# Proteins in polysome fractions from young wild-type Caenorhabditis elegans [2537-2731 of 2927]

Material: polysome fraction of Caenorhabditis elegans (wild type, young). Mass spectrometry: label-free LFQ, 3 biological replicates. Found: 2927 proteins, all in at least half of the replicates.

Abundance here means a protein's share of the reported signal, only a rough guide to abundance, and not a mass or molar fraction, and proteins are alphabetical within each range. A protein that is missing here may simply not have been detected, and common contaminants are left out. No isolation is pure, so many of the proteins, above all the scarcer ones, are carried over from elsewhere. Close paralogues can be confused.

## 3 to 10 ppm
abhd-3.1 (AB hydrolase-1 domain-containing protein) [Q9U1Z6]; acl-5 (Phospholipid/glycerol acyltransferase domain-containing protein) [Q1ZXU8]; acox-1.6 (Acyl-coenzyme A oxidase) [Q93839]; acp-5 (ACid Phosphatase family) [Q19390]; algn-13 (UDP-N-acetylglucosamine transferase subunit ALG13) [P92012]; algn-3 (dolichyl-P-Man:Man5GlcNAc2-PP-dolichol alpha-1,3-mannosyltransferase) [E5QCI4]; alkb-8 (Fe2OG dioxygenase domain-containing protein) [Q9U3P9]; arx-7 (Actin-related protein 2/3 complex subunit 5) [O61861]; ash-2 (Set1/Ash2 histone methyltransferase complex subunit ash-2) [G5EFZ3]; asp-14 (Peptidase A1 domain-containing protein) [Q94271]; atg-18 (Autophagy-related protein 18) [O16466]; atg-2 (Autophagy-related protein 2) [Q21480]; atg-3 (Autophagy-related protein 3) [Q9N369].
B0024.4 (CUB_2 domain-containing protein) [Q17420]; bcas-2 (Pre-mRNA-splicing factor SPF27) [Q22417]; bmk-1 (Kinesin-like protein) [G5EGL7]; C10B5.3 (Uncharacterized protein) [O16319]; C14H10.3 (Pyridoxal-dependent decarboxylase domain-containing protein 1) [B1Q254]; C18E9.5 (Conserved domain protein) [Q18091]; C26B2.7 (Cytochrome c oxidase assembly protein COX20, mitochondrial) [Q18196]; C29E4.12 (Protein FMC1 homolog) [Q8MNU8]; cacn-1 (Splicing factor Cactin) [G5EG14]; ceeh-2 (Epoxide hydrolase 2) [G5EDL5]; CELE_F07F6.8 (Apolipoprotein L3-like) [Q8WQF7]; CELE_F08F3.4 (L-threonine 3-dehydrogenase, mitochondrial) [Q22945]; CELE_F12F6.1 (BEN domain-containing protein) [G5EE62].
CELE_F17C8.9 (Aspartate dehydrogenase domain-containing protein) [C0P278]; CELE_F21C10.10 (3-hydroxyacyl-CoA dehydrogenase NAD binding domain-containing protein) [Q19660]; CELE_F21F3.6 (DUF4149 domain-containing protein) [P91269]; CELE_F26F12.3 (IBR domain-containing protein) [H2KYE2]; CELE_F33A8.4 (CTCHY-type domain-containing protein) [O62214]; CELE_F36H12.4 (Uncharacterized protein) [O76717]; CELE_F37C4.6 (Pyridine nucleotide-disulfide oxidoreductase domain-containing protein 2) [O61196]; CELE_F41E6.7 (Uncharacterized protein) [O16455]; CELE_F42A10.7 (MD-2-related lipid-recognition domain-containing protein) [Q20312]; CELE_F42G10.1 (Peptidase_M13 domain-containing protein) [Q09393]; CELE_F44G4.3 (Uncharacterized protein) [Q20413]; CELE_F46G10.1 (BTB domain-containing protein) [Q20476]; CELE_F58A6.1 (Delta(3,5)-Delta(2,4)-dienoyl-CoA isomerase, mitochondrial) [Q20959].
CELE_F58B4.5 (CHK kinase-like domain-containing protein) [Q20974]; CELE_H20J04.6 (Transmembrane protein 222) [Q9N5M3]; CELE_K07A1.10 (Large ribosomal subunit protein mL64) [P90915]; CELE_K10C3.5 (Tr-type G domain-containing protein) [Q564S2]; CELE_M04F3.4 (EF-hand domain-containing protein) [Q95Y96]; CELE_R02D5.7 (Uncharacterized protein) [O62323]; CELE_R02F11.3 (Cation efflux protein cytoplasmic domain-containing protein) [Q5ZR77]; CELE_R12C12.5 (Charged multivesicular body protein 4b) [Q21959]; CELE_T22B7.7 (HotDog ACOT-type domain-containing protein) [Q23044]; CELE_T22C1.6 (Transport and Golgi organization protein 1 homolog) [Q22666]; CELE_Y105E8B.9 (Beta-glucuronidase) [Q95Q32]; CELE_Y116A8C.33 (WSN domain-containing protein) [A0A0K3AV48]; CELE_Y47D3A.13 (DUF4349 domain-containing protein) [Q9U2C8].
CELE_Y48G8AL.13 (TLC domain-containing protein) [W6RR25]; CELE_Y49E10.21 (RAD50-interacting protein 1) [E1B6W2]; CELE_Y4C6A.4 (Uncharacterized protein) [Q8MXU0]; CELE_Y55F3AM.9 (Ubiquitin carboxyl-terminal hydrolase) [U4PEI7]; CELE_Y57G11B.5 (DUF19 domain-containing protein) [O18224]; CELE_Y59A8B.8 (Gamma-soluble NSF attachment protein) [Q9NEQ8]; CELE_Y97E10AR.6 (BSD domain-containing protein) [Q965R9]; CELE_ZK1098.11 (Protein NATD1) [G5EE42]; CELE_ZK546.2 (Disease resistance R13L4/SHOC-2-like LRR domain-containing protein) [Q95PW8]; CELE_ZK856.7 (Secreted protein) [Q23642]; CELE_ZK973.11 (Thioredoxin domain-containing protein) [Q9N4L6]; cfim-1 (Cleavage and polyadenylation specificity factor subunit 5) [Q93716]; cgr-1 (CRAL-TRIO domain-containing protein) [Q22824].
che-3 (Cytoplasmic dynein 2 heavy chain 1) [Q19542]; chin-1 (Chimerin 2) [Q965N4]; chmp-7 (Charged multivesicular body protein 7) [Q22718]; clec-266 (C-type lectin domain-containing protein) [H2KZ06]; clec-91 (C-type lectin domain-containing protein 91) [Q94417]; cpg-2 (Chondroitin proteoglycan-2) [P41996]; cyn-10 (Peptidyl-prolyl cis-trans isomerase 10) [P52017]; cyp-29a2 (Cytochrome P450) [G5EC97]; ddb-1 (DNA damage-binding protein 1) [Q21554]; ddi-1 (Protein DDI1 homolog 1) [Q17569]; ddx-52 (Probable ATP-dependent RNA helicase DDX52) [Q21736]; dhs-13 (DeHydrogenases, Short chain) [O16619]; dhs-20 (Retinol dehydrogenase 7) [Q20012].
dpy-23 (AP-2 complex subunit mu) [P35603]; dpy-26 (Condensin complex subunit dpy-26) [G5EGE9]; drr-1 (MARVEL domain-containing protein) [O02268]; egal-1 (Egalitarian protein homolog) [Q17902]; egg-3 (Protein tyrosine phosphatase-like protein egg-3) [Q20402]; ego-2 (BRO1 domain-containing protein) [G5EBN5]; eif-2d (SUI1 domain-containing protein) [Q18186]; emg-1 (Ribosomal RNA small subunit methyltransferase nep-1) [Q9XX15]; esyt-2 (C2 domain-containing protein) [A0A679L8R0]; exc-4 (Chloride intracellular channel exc-4) [Q8WQA4]; exos-1 (Exosome complex component CSL4 homolog) [Q9XXD2]; F10C2.4 (DNA polymerase delta catalytic subunit) [P90829]; F37A4.4 (Ankyrin repeat-containing protein F37A4.4) [P41882].
F42H10.3 (LIM and SH3 domain protein F42H10.3) [P34416]; fars-2 (phenylalanine--tRNA ligase) [G5EEN1]; fld-1 (TLC domain-containing protein fld-1) [G5EF48]; frm-4 (FERM domain-containing protein) [H2KYZ6]; fut-1 (Alpha-(1,3)-fucosyltransferase fut-1) [G5EDR5]; gad-3 (Probable aldehyde oxidase gad-3) [Q960A1]; gclm-1 (GCS light chain) [Q966L2]; gmap-1 (GM2 Activator Protein family member) [G5ECE7]; gsp-1 (Serine/threonine-protein phosphatase PP1-alpha) [Q27497]; gst-24 (glutathione transferase) [Q93694]; haao-1 (3-hydroxyanthranilate 3,4-dioxygenase) [Q19341]; hcp-1 (HoloCentric chromosome binding Protein) [O76447]; hcp-2 (HoloCentric chromosome binding Protein) [Q22257].
hil-3 (Histone H1.3) [Q19743]; hmg-11 (HMG) [G5EEL9]; hmg-3 (FACT complex subunit ssrp1-B) [O01683]; hmp-2 (Beta-catenin-like protein hmp-2) [O44326]; hmr-1 (Cadherin-related hmr-1) [Q967F4]; hsp-12.3 (SHSP domain-containing protein) [Q20164]; hum-8 (Myosin motor domain-containing protein) [H2L0I7]; iars-2 (isoleucine--tRNA ligase) [E2JL04]; iglr-2 (Immunoglobulin domain and leucine-rich repeat-containing protein 2) [P34595]; imb-2 (Importin N-terminal domain-containing protein) [O62332]; ints-9 (Beta-Casp domain-containing protein) [Q95ZM2]; klp-7 (Kinesin-like protein) [G5ED75]; lact-9 (Beta-lactamase-related domain-containing protein) [O62481].
lex-1 (Tat-binding homolog 7) [P54816]; lis-1 (Lissencephaly-1 homolog) [Q9NDC9]; lntl-1 (LIN-24 (Twenty-four) Like) [H2KYP1]; lotr-1 (HTH OST-type domain-containing protein) [A5Z2T6]; ltah-1.2 (Peptidase M1 leukotriene A4 hydrolase/aminopeptidase C-terminal domain-containing protein) [U4PAP4]; mep-1 (MOG interacting and ectopic P-granules protein 1) [Q21502]; metr-1 (Probable methionine synthase) [Q09582]; mex-1 (C3H1-type domain-containing protein) [G5ECB9]; mex-5 (Zinc finger protein mex-5) [Q9XUB2]; mif-1 (L-dopachrome isomerase) [Q9U228]; mog-1 (Probable pre-mRNA-splicing factor ATP-dependent RNA helicase mog-1) [P34498]; natc-1 (Protein MAK10 homolog) [O17003]; nnt-1 (NAD(P) transhydrogenase, mitochondrial) [Q18031].
nrd-1 (CID domain-containing protein) [O01864]; nsun-4 (5-cytosine rRNA methyltransferase nsun-4) [Q95XR2]; ntl-11 (CCR4-NOT transcription complex subunit 11) [A0A078BTL9]; ogt-1 (UDP-N-acetylglucosamine--peptide N-acetylglucosaminyltransferase) [O18158]; pafo-1 (RNA polymerase II-associated factor 1 homolog) [P90783]; pbrm-1 (Bromo domain-containing protein) [G5EEY5]; pck-3 (phosphoenolpyruvate carboxykinase (GTP)) [Q9TYQ8]; pgp-1 (Multidrug resistance protein pgp-1) [P34712]; ppfr-1 (Serine/threonine-protein phosphatase 4 regulatory subunit 1) [G5ECH5]; ppk-1 (PIPK domain-containing protein) [O01759]; psmd-9 (Probable 26S proteasome non-ATPase regulatory subunit 9) [Q10920]; pyk-2 (Pyruvate kinase) [D3YT37]; Q19583 (Uridine kinase).
R07E5.19 (Vacuolar ATPase assembly integral membrane protein VMA21 homolog) [A5JYQ9]; rab-18 (Ras-related protein Rab-18) [Q8MXS1]; rabn-5 (FYVE-type domain-containing protein) [Q19088]; raga-1 (GTP-binding protein) [Q22743]; ras-2 (GTP binding protein) [G5EGA7]; rfc-1 (Replication factor C subunit 1) [Q18841]; ric-3 (Resistance to inhibitors of cholinesterase protein 3) [Q22472]; ric-4 (Synaptosomal-associated protein) [O62414]; rml-5 (NAD(P)-binding domain-containing protein) [Q95XM5]; rnp-2 (RRM domain-containing protein) [Q21322]; rsp-6 (Probable splicing factor, arginine/serine-rich 6) [Q18409]; rsp-7 (Probable splicing factor, arginine/serine-rich 7) [O01159]; rsu-1 (Ras suppressor protein 1) [Q09497].
scp-1 (Sterol regulatory element-binding protein cleavage-activating protein) [Q18968]; skr-7 (Skp1-related protein) [G5EDY3]; smrd-1 (SWI/SNF-related matrix-associated actin-dependent regulator of chromatin subfamily A containing DEAD/H box 1 homolog) [G5EDG2]; spig-9 (Minor capsid protein) [Q20724]; sst-20 (Sperm Specific Transcript) [Q9TXJ7]; sup-17 (Disintegrin and metalloproteinase domain-containing protein 10 homolog) [G5EFD9]; sup-26 (RRM domain-containing protein) [D5MCQ2]; swsn-4 (SWI/SNF chromatin remodeling complex core catalytic subunit swsn-4) [G5EF53]; tag-322 (Uncharacterized protein) [Q18407]; tag-335 (Mannose-1-phosphate guanylyltransferase catalytic subunit beta) [A3QMC8]; tag-340 (START domain-containing protein) [Q19819]; tdo-2 (Tryptophan 2,3-dioxygenase) [Q09474]; test-1 (Thyroglobulin type-1 domain-containing protein) [O44466].
thoc-1 (Death domain-containing protein) [Q9N5E3]; thoc-7 (THO complex subunit 7 homolog) [Q9U3S3]; try-16 (TRYpsin-like protease) [O62231]; ttbk-8.2 (non-specific serine/threonine protein kinase) [Q18553]; ttr-46 (Transthyretin-like protein 46) [Q22285]; ttr-7 (Transthyretin-like family protein) [Q7YZH4]; tut-1 (Cytoplasmic tRNA 2-thiolation protein 1) [O76365]; uba-2 (SUMO-activating enzyme subunit uba-2) [Q91]; ubc-20 (UBC core domain-containing protein) [Q9TZ69]; ugt-47 (Putative UDP-glucuronosyltransferase ugt-47) [Q21706]; ugt-60 (Putative UDP-glucuronosyltransferase ugt-60) [P34317]; ule-4 (UPF0375 protein ule-4) [O62053]; unc-11 (Phosphatidylinositol-binding clathrin assembly protein unc-11) [Q9XZI6].
unc-61 (Septin) [Q9U277]; unc-64 (Syntaxin-1A homolog) [O16000]; unc-84 (Nuclear migration and anchoring protein unc-84) [Q20745]; ung-1 (Uracil-DNA glycosylase) [Q9U221]; vps-2 (Charged multivesicular body protein 2a) [Q9U2F6]; vps-29 (Vacuolar protein sorting-associated protein 29) [Q9XVX5]; vps-37 (VPS37 C-terminal domain-containing protein) [O44158]; Y39A1A.21 (ATP synthase subunit C lysine N-methyltransferase) [Q9XX11]; Y47D3A.21 (Density-regulated protein homolog) [Q9NAH4]; Y62E10A.11 (Putative guanine nucleotide exchange factor MSS4 homolog) [Q9U1X4]; zfr-1 (DZF domain-containing protein) [E9RKC7]; ZK643.5 (Uncharacterized protein ZK643.5) [P30651]; zyg-12 (Zygote defective protein 12) [Q23529].